**DG 12:0_18:2**

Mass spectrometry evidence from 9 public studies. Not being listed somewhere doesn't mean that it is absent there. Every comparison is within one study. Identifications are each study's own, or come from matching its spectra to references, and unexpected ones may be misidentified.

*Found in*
liver (Mus musculus)  2 studies
blood plasma (Homo sapiens)  1 study
blood (Homo sapiens)  1 study
white adipose tissue (Homo sapiens)  1 study
adrenal gland (Mus musculus)  1 study
brown adipose tissue (Mus musculus)  1 study
kidney (Mus musculus)  1 study
small intestine (Mus musculus)  1 study
white adipose tissue (Mus musculus)  1 study
adipose tissue (Mus musculus)  1 study
inguinal adipose tissue (Mus musculus)  1 study
perigonadal adipose tissue (Mus musculus)  1 study
white adipose tissue (Myotis lucifugus)  1 study

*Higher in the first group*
blood plasma of B16F10 melanoma-bearing C57BL/6 mice | low vs high oleic acid diet, both with vehicle | 73× (n=6)